Title: csrA (Translational regulator CsrA), Pseudomonas putida [Q88G93]

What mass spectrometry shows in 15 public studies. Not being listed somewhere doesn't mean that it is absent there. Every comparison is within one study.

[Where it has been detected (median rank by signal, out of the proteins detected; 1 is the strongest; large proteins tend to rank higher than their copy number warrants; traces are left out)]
• cultured cells; no. 860 of 1900 (14 studies, middle half 580 to 1000)

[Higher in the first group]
• acetate vs glucose as carbon source, in Pseudomonas putida KT2440 wild-type strain cultures: 3-fold (n=3)
• CRISPRi PP_0368+PP_0751+PP_0812 vs control strain, in Pseudomonas putida KT2440 CRISPRi strains engineered for isoprenol production: 2-fold (n=3)
• CRISPRi PP_0368+PP_0751+PP_0813 vs control strain, in Pseudomonas putida KT2440 CRISPRi strains engineered for isoprenol production: 2.1-fold (n=3)
• CRISPRi PP_0368+PP_0812+PP_0813+PP_0815 vs control strain, in Pseudomonas putida KT2440 CRISPRi strains engineered for isoprenol production: 1.7-fold (n=3)
• CRISPRi PP_0368+PP_0812+PP_0814 vs control strain, in Pseudomonas putida KT2440 CRISPRi strains engineered for isoprenol production: 2-fold (n=3); this study has 3 more such comparisons

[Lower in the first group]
• gacA deletion vs parent strain, in engineered Pseudomonas putida KT2440 strain 2162 cells: 4.2-fold (n=4)
• L-malate added to D-alanine vs D-alanine alone, in engineered Pseudomonas putida KT2440 strain grown in M9 minimal medium: 7-fold (n=3)
• acetate-evolved clone vs parental strain, both grown in 100 mM acetate, in genome-reduced Pseudomonas putida KT2440 SEM1.4 cells grown on acetate minimal medium: 4.9-fold (n=4)
• gacA E197K and fabB L77P double mutant vs parental strain, both grown in 100 mM acetate, in genome-reduced Pseudomonas putida KT2440 SEM1.4 cells grown on acetate minimal medium: 5.4-fold (n=4)